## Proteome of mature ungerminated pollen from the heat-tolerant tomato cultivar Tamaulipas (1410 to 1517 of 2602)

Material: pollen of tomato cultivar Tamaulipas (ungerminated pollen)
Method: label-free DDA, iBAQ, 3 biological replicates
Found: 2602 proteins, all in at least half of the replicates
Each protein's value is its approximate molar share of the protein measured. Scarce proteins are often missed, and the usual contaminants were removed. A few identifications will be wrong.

rank	id	protein_name	organism	amount (ppm)
1410	CPK13	Solyc12g099790.3.1 Calcium-dependent protein kinase (AHRD V3.3 *** B2KTB3_WHEAT)	Triticum aestivum	35
1411	KFL_000220220	Solyc07g006070.1.1 GDP-L-fucose synthase (AHRD V3.3 *** A0A1Y1HPT7_KLENI)	Klebsormidium nitens	35
1412	A0A2I4EU43	Solyc02g081170.5.1 plastid-lipid-associated protein, chloroplastic-like (AHRD V3.11 *** tr	Juglans regia	35
1413	Solyc11g066390.2.1superoxidedismutase3	Solyc11g066390.2.1 superoxide dismutase 3		35
1414	CQW23_27637	Solyc11g008590.2.1 CMP-sialic acid transporter 4 (AHRD V3.3 *** A0A2G2VE94_CAPBA)	Capsicum baccatum	35
1415	CQW23_26576	Solyc11g072530.2.1 V-type proton ATPase subunit a (AHRD V3.3 *** A0A2G2VP84_CAPBA)	Capsicum baccatum	35
1416	Solyc01g108890.3.1BAT2domainprotein(AHRD	Solyc01g108890.3.1 BAT2 domain protein (AHRD V3.3 *** AT2G15860.1)		34
1417	Solyc10g007180.2.1MultipleorganellarRNAe	Solyc10g007180.2.1 Multiple organellar RNA editing factor 8, chloroplastic/mitochondrial (AHRD V3.3 *-* A0A2G3BCH1_CAPCH)		34
1418	CTI12_AA481700	Solyc03g115840.4.1 DNAJ heat shock N-terminal domain-containing protein (AHRD V3.11 *** tr	Artemisia annua	34
1419	T459_08204	Solyc03g121810.2.1 Phospholipid-transporting ATPase (AHRD V3.3 *** A0A2G2ZVU5_CAPAN)	Capsicum annuum	34
1420	T459_21340	Solyc08g022210.4.1 Methylthioribose-1-phosphate isomerase (AHRD V3.3 *** A0A1U8DRF1_CAPAN)	Capsicum annuum	34
1421	PAT3	Solyc02g065100.1.1 Patatin (AHRD V3.3 *** Q9FZ08_TOBAC)	Nicotiana tabacum	34
1422	CQW23_15767	Solyc06g083030.4.1 Carboxypeptidase (AHRD V3.11 *** tr	Capsicum baccatum	34
1423	L195_g015313	Solyc12g036400.1.1 Core-2 i-branching beta-n-acetylglucosaminyltransferase family protein (AHRD V3.3 *** A0A2K3MN76_TRIPR)	Trifolium pratense	34
1424	Solyc09g008670.3.1threoninedeaminase	Solyc09g008670.3.1 threonine deaminase		34
1425	CTI12_AA555380	Solyc02g023990.3.1 NAD(P)-binding Rossmann-fold superfamily protein (AHRD V3.3 *** A0A2U1KWY0_ARTAN)	Artemisia annua	34
1426	A0A2G2WNC7	Solyc06g076360.5.1 Protein TOC75, chloroplastic (AHRD V3.11 *** tr	Capsicum baccatum	34
1427	CTI12_AA552250	Solyc11g071310.1.1 Sulfite exporter TauE/SafE family protein (AHRD V3.3 *** A0A2U1KY14_ARTAN)	Artemisia annua	34
1428	Solyc11g069690.3.1Proteindisulfide-isome	Solyc11g069690.3.1 Protein disulfide-isomerase 5.1		33
1429	T459_33127	Solyc01g098900.3.1 Protein YIPF (AHRD V3.3 *** A0A1U8DU83_CAPAN)	Capsicum annuum	33
1430	A0A2G3BV20	Solyc01g106450.3.1 L-galactose dehydrogenase (AHRD V3.3 *** A0A2G3BV20_CAPCH)		33
1431	CHLRE_01g055550v5	Solyc05g012440.4.1 Cytochrome c oxidase assembly protein (AHRD V3.3 *** A8JCS0_CHLRE)	Chlamydomonas reinhardtii	33
1432	At1g72100	Solyc11g022530.3.1 Late embryogenesis abundant domain-containing protein / LEA domain-containing protein (AHRD V3.3 *-* Q9C7H3_ARATH)	Arabidopsis thaliana	33
1433	L195_g000743	Solyc08g063050.3.1 ATP-dependent zinc metalloprotease ftsh mitochondrial-like (AHRD V3.3 *** A0A2K3NMR1_TRIPR)	Trifolium pratense	33
1434	Solyc05g009190.4.1chlorophylla/b-binding	Solyc05g009190.4.1 chlorophyll a/b-binding protein		33
1435	LOC100283400	Solyc04g051830.5.1 Developmentally-regulated GTP-binding protein 1 (AHRD V3.11 *** tr	Zea mays	33
1436	A0A2G3DCR6	Solyc08g076080.3.1 Xyloglucan endotransglucosylase/hydrolase (AHRD V3.3 *** A0A2G3DCR6_CAPCH)		33
1437	CTI12_AA619510	Solyc11g039960.2.1 Peptidoglycan-binding LysM domain-containing protein (AHRD V3.3 *** A0A2U1KBL2_ARTAN)	Artemisia annua	33
1438	A0A2G3CZB2	Solyc03g115750.1.1 Xyloglucan galactosyltransferase KATAMARI1-like protein (AHRD V3.3 *** A0A2G3CZB2_CAPCH)		33
1439	Solyc02g086880.4.1formatedehydrogenase	Solyc02g086880.4.1 formate dehydrogenase		33
1440	L195_g003153	Solyc05g054980.3.1 Serine/threonine protein phosphatase 2A regulatory subunit B subunit alpha-like protein (AHRD V3.3 *** A0A2K3NUG4_TRIPR)	Trifolium pratense	33
1441	T459_22482	Solyc09g009180.3.1 DnaJ protein ERDJ2A (AHRD V3.3 *** A0A2G2YPM4_CAPAN)	Capsicum annuum	33
1442	T459_01148	Solyc08g074790.3.1 Eukaryotic translation initiation factor 3 subunit G (AHRD V3.3 *** A0A1U8GXM8_CAPAN)	Capsicum annuum	33
1443	A0A2G3CST5	Solyc09g083380.5.1 Histone H1 (AHRD V3.11 *-* tr		33
1444	CQW23_20940	Solyc01g109530.3.1 Proline-rich receptor-like protein kinase PERK7 (AHRD V3.3 *** A0A2G2WA26_CAPBA)	Capsicum baccatum	33
1445	CTI12_AA085930	Solyc07g053460.5.1 Cysteine protease (AHRD V3.11 *** tr	Artemisia annua	32
1446	A0A2G3DFJ0	Solyc01g060470.3.1 Importin subunit alpha (AHRD V3.3 *** A0A2G3DFJ0_CAPCH)		32
1447	CTI12_AA552160	Solyc10g048030.2.1 MLP-like protein 43 (AHRD V3.3 *** A0A2U1KXS7_ARTAN)	Artemisia annua	32
1448	T459_13787	Solyc05g054040.4.1 Transmembrane 9 superfamily member (AHRD V3.3 *** A0A1U8GL93_CAPAN)	Capsicum annuum	32
1449	Solyc11g069410.2.1zincfinger%2CC3HC4type	Solyc11g069410.2.1 zinc finger%2C C3HC4 type family protein (AHRD V3.3 *** AT2G28430.1)		32
1450	L195_g013712	Solyc10g008860.1.1 Glycosyltransferase (AHRD V3.3 *** A0A2K3PNX3_TRIPR)	Trifolium pratense	32
1451	T459_18348	Solyc06g083310.3.1 Hexosyltransferase (AHRD V3.3 *** A0A1U8H237_CAPAN)	Capsicum annuum	32
1452	L195_g004963	Solyc01g108600.3.1 Presequence protease chloroplastic/mitochondrial-like (AHRD V3.3 *** A0A2K3NZI3_TRIPR)	Trifolium pratense	32
1453	LOC108993581	Solyc06g031680.3.1 hepatocyte growth factor-regulated tyrosine kinase substrate isoform X4 (AHRD V3.11 *-* tr	Juglans regia	32
1454	S8CHW8	Solyc06g072280.3.1 Small nuclear ribonucleoprotein E (AHRD V3.3 *** S8CHW8_9LAMI)	Genlisea aurea	32
1455	CTI12_AA187390	Solyc01g010370.3.1 S-adenosyl-L-methionine-dependent methyltransferases superfamily protein (AHRD V3.3 *** A0A2U1P6Q5_ARTAN)	Artemisia annua	32
1456	T459_24631	Solyc10g005670.3.1 4-hydroxy-4-methyl-2-oxoglutarate aldolase (AHRD V3.3 *** A0A1U8EMA7_CAPAN)	Capsicum annuum	32
1457	CQW23_05375	Solyc02g093310.3.1 PI-PLC X domain-containing protein (AHRD V3.3 *** A0A2G2XHF5_CAPBA)	Capsicum baccatum	32
1458	BVC80_1819g79	Solyc08g008530.1.1 Aldehyde-lyase domain (AHRD V3.3 *** A0A200QWC4_9MAGN)	Macleaya cordata	31
1459	Solyc06g036520.1.1transmembraneprotein(A	Solyc06g036520.1.1 transmembrane protein (AHRD V3.3 *-* AT1G80200.1)		31
1460	K4D300	Solyc10g081130.2.1 Proteasome subunit alpha type (AHRD V3.3 *** K4D300_SOLLC)		31
1461	CTI12_AA091320	Solyc03g121270.3.1 IAA-amino acid hydrolase ILR1-like protein (AHRD V3.3 *** A0A2U1PZX6_ARTAN)	Artemisia annua	31
1462	CQW23_09555	Solyc12g096760.2.1 2-alkenal reductase (NADP(+)-dependent) (AHRD V3.3 *** A0A2G2WX40_CAPBA)	Capsicum baccatum	31
1463	BVC80_1195g19	Solyc07g032080.3.1 V-type proton ATPase subunit a (AHRD V3.3 *** A0A200RCE4_9MAGN)	Macleaya cordata	31
1464	LOC108998799	Solyc12g036260.1.1 cation/H(+) antiporter 3-like (AHRD V3.3 *** A0A2I4FHA2_9ROSI)	Juglans regia	31
1465	L195_g013014	Solyc08g077510.4.1 Poly(U)-specific endoribonuclease-B-like protein (AHRD V3.3 *** A0A2K3PLY2_TRIPR)	Trifolium pratense	31
1466	CTI12_AA130200	Solyc01g110300.4.1 SH3 domain-containing protein (AHRD V3.3 *** A0A2U1NRE5_ARTAN)	Artemisia annua	31
1467	MTE17.27	Solyc09g090520.3.1 RNA-binding (RRM/RBD/RNP motifs) family protein (AHRD V3.3 *-* F4K4W6_ARATH)	Arabidopsis thaliana	31
1468	A0A2G3CCR7	Solyc03g111850.3.1 Indole-3-glycerol phosphate synthase (AHRD V3.3 *** A0A2G3CCR7_CAPCH)		31
1469	Solyc09g009170.4.1ACI14	Solyc09g009170.4.1 ACI14		31
1470	BVC80_9009g5	Solyc02g080470.3.1 Heat shock protein 70 family (AHRD V3.3 *** A0A200QM07_9MAGN)	Macleaya cordata	31
1471	T459_31074	Solyc12g095790.2.1 UDP-galactose transporter 2 (AHRD V3.3 *** A0A1U8EY77_CAPAN)	Capsicum annuum	31
1472	Solyc05g005220.1.1Unknownprotein	Solyc05g005220.1.1 Unknown protein		31
1473	Solyc12g089150.2.1Syntaxin-.1	Solyc12g089150.2.1 Syntaxin-.1		31
1474	A0A2G2ZU51	Solyc09g090750.3.1 Haloacid dehalogenase-like hydrolase domain-containing protein (AHRD V3.3 *** A0A2G2ZU51_CAPAN),Pfam:PF13419	Capsicum annuum	31
1475	Solyc06g084260.3.1Fatty-acid-bindingprot	Solyc06g084260.3.1 Fatty-acid-binding protein.1		31
1476	Solyc03g123900.3.1alpha-1	Solyc03g123900.3.1 alpha-1,2-Mannosidase (AHRD V3.3 *** A0A2G3D1E2_CAPCH)		30
1477	T459_04247	Solyc02g032940.5.1 Aspartic proteinase (AHRD V3.11 *** tr	Capsicum annuum	30
1478	CQW23_29073	Solyc12g094470.4.1 L-ascorbate oxidase-like protein (AHRD V3.11 *** tr	Capsicum baccatum	30
1479	BVC80_1777g36	Solyc03g115820.3.1 Ribulose-phosphate 3-epimerase-like (AHRD V3.3 *** A0A200QP25_9MAGN)	Macleaya cordata	30
1480	LOC109007505	Solyc03g079940.4.1 mitochondrial import inner membrane translocase subunit TIM22-like (AHRD V3.11 *** tr	Juglans regia	30
1481	COG1	Solyc03g120700.3.1 Vps51/Vps67 family (Components of vesicular transport) protein (AHRD V3.3 *** F4KCR7_ARATH)	Arabidopsis thaliana	30
1482	T459_26961	Solyc05g010150.3.1 HD domain-containing protein 2 (AHRD V3.3 *** A0A2G2YCL6_CAPAN)	Capsicum annuum	30
1483	BVC80_1495g43	Solyc03g117080.4.1 Mitochondrial glycoprotein (AHRD V3.3 *** A0A200PPZ5_9MAGN)	Macleaya cordata	30
1484	StG6PDH	Solyc05g015950.3.1 Glucose-6-phosphate 1-dehydrogenase (AHRD V3.3 *** Q8H9C8_SOLTU)	Solanum lycopersicum	30
1485	Solyc01g102800.3.1Histidine--tRNAligase	Solyc01g102800.3.1 Histidine--tRNA ligase, cytoplasmic (AHRD V3.3 *** A0A2G3BUL7_CAPCH)		30
1486	CQW23_14743	Solyc06g061150.3.1 AP-2 complex subunit mu (AHRD V3.3 *** A0A2G2WK11_CAPBA)	Capsicum baccatum	30
1487	CQW23_26001	Solyc05g005720.4.1 Potassium transporter (AHRD V3.3 *** A0A2G2VMI2_CAPBA)	Capsicum baccatum	30
1488	Solyc08g008290.3.1Unknownprotein	Solyc08g008290.3.1 Unknown protein		30
1489	A0A2G2VY34	Solyc09g011300.3.1 Uracil phosphoribosyltransferase (AHRD V3.3 *** A0A2G2VY34_CAPBA),Pfam:PF14681	Capsicum baccatum	30
1490	Solyc11g011220.2.1transmembraneprotein(P	Solyc11g011220.2.1 transmembrane protein (Protein of unknown function DUF2359%2C transmembrane) (AHRD V3.3 *** AT1G23170.2)		30
1491	A0A2G3C3Q3	Solyc06g009020.2.1 Glutathione S-transferase (AHRD V3.3 *** A0A2G3C3Q3_CAPCH)		30
1492	Solyc12g010860.2.1tft8	Solyc12g010860.2.1 tft8		30
1493	At4g28000	Solyc03g007760.3.1 P-loop containing nucleoside triphosphate hydrolases superfamily protein (AHRD V3.3 *** F4JKF8_ARATH)	Arabidopsis thaliana	29
1494	CQW23_30898	Solyc06g063410.4.1 ATP-dependent Clp protease ATP-binding subunit ClpX (AHRD V3.3 *** A0A2G2V959_CAPBA)	Capsicum baccatum	29
1495	T459_10155	Solyc03g113020.3.1 Vacuolar protein sorting-associated protein 29 (AHRD V3.3 *** A0A1U8FXR4_CAPAN)	Capsicum annuum	29
1496	Tie-dyed2	Solyc11g005980.3.1 Callose synthase (AHRD V3.3 *** K7PRK8_MAIZE)	Zea mays	29
1497	T459_13232	Solyc04g080160.3.1 COP9 signalosome complex subunit 4 (AHRD V3.3 *** A0A1U8GKH2_CAPAN)	Capsicum annuum	29
1498	Solyc02g063090.3.1T-complexprotein.1	Solyc02g063090.3.1 T-complex protein.1		29
1499	T459_19372	Solyc07g042570.3.1 Eukaryotic translation initiation factor 3 subunit K (AHRD V3.3 *** A0A1U8FDB9_CAPAN)	Capsicum annuum	29
1500	Solyc06g082830.3.1hypotheticalprotein(AH	Solyc06g082830.3.1 hypothetical protein (AHRD V3.3 *** AT3G07580.1)		29
1501	BVC80_9093g56	Solyc10g085200.2.1 Acyl-CoA oxidase/dehydrogenase (AHRD V3.3 *** A0A200PWV2_9MAGN)	Macleaya cordata	29
1502	A0A2G3BDT2	Solyc11g062270.2.1 Signal recognition particle subunit SRP72 (AHRD V3.3 *** A0A2G3BDT2_CAPCH)		29
1503	Solyc10g006110.3.1EHdomain-containingpro	Solyc10g006110.3.1 EH domain-containing protein.1		29
1504	Solyc06g073840.3.1Outerenvelopeprotein.1	Solyc06g073840.3.1 Outer envelope protein .1		29
1505	A0A2G3BEV2	Solyc10g054280.2.1 (DL)-glycerol-3-phosphatase 2 (AHRD V3.3 *** A0A2G3BEV2_CAPCH),Pfam:PF13419		29
1506	CFOL_v3_14877	Solyc06g075560.2.1 DUF604 domain-containing protein (AHRD V3.3 *** A0A1Q3BUE7_CEPFO)	Cephalotus follicularis	29
1507	A0A2G2WN59	Solyc06g083690.3.1 Glutaredoxin-C5, chloroplastic (AHRD V3.3 *** A0A2G2WN59_CAPBA)	Capsicum baccatum	29
1508	A0A2G2VMD7	Solyc05g005800.5.1 Threonine--tRNA ligase, cytoplasmic (AHRD V3.11 *** tr	Capsicum baccatum	29
1509	CTI11_02545	Solyc03g112900.3.1 Iron-sulfur cluster assembly scaffold protein IscU (AHRD V3.3 *** A0A2G7TDU8_9FLAO)	Chryseobacterium sp. B5	29
1510	T459_33330	Solyc01g098780.3.1 Signal peptidase complex subunit 3 (AHRD V3.3 *** A0A2G2XZA0_CAPAN)	Capsicum annuum	29
1511	T459_17195	Solyc10g007010.1.1 Cytochrome c oxidase copper chaperone (AHRD V3.3 *** A0A1U8H381_CAPAN)	Capsicum annuum	29
1512	Solyc03g005150.3.1Sugartransporterprotei	Solyc03g005150.3.1 Sugar transporter protein 13		29
1513	A0A2G3AY61	Solyc06g060790.1.1 3-isopropylmalate dehydratase small subunit 3 (AHRD V3.3 *** A0A2G3AY61_CAPCH)		28
1514	CTI12_AA537940	Solyc06g060370.3.1 EamA-like transporter family protein (AHRD V3.3 *** A0A2U1L2E6_ARTAN)	Artemisia annua	28
1515	BVC80_1037g26	Solyc10g008800.5.1 Apoptosis inhibitory 5 (AHRD V3.11 *** tr	Macleaya cordata	28
1516	Solyc09g091820.5.1putativetype1membranep			28
1517	YSL3	Solyc02g005340.5.1 Yellow stripe-like protein (AHRD V3.11 *** tr	Rosa hybrid	28